**PLD phosphodiesterase domain-containing protein (CELE_T05C3.6) in Caenorhabditis elegans**

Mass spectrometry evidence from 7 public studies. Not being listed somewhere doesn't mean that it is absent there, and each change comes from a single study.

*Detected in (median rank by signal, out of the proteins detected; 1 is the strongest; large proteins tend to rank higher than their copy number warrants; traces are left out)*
- intestine — rank 1100 of 2100 (1 study)
- young adult — rank 2200 of 5200 (2 studies, 2000 to 2300)
- whole organism — rank 2500 of 5300 (1 study)
- larva — rank 2000 of 3300 (1 study)
- whole animal — rank 3700 of 6000 (1 study)

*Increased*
- whole adult C. elegans worms; daf-2(e1370) vs wild type, both at day 15 of adulthood: 1.8-fold (n=4)

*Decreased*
- young adult Caenorhabditis elegans worms; vhl-1(ok161) mutant vs wild type: 2.4-fold (n=3)

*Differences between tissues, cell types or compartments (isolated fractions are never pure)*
- Caenorhabditis elegans; gonad vs intestine, single-worm tissue: quantified only in intestine, 1 worm (n=6)
- Caenorhabditis elegans; gonad vs intestine, tissue pooled from five worms: quantified only in intestine, 5 worms (n=4)
- Caenorhabditis elegans; gonad vs intestine: quantified only in intestine (n=3)